## clstn1 Calsyntenin-1 in Danio rerio [F1R520]

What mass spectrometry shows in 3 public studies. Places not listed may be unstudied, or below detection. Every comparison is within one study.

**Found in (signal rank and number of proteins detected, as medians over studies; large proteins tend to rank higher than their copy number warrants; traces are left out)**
brain [#310 of 800 (1 study)]
retina [#530 of 1300 (1 study)]
larva [#3400 of 6000 (1 study)]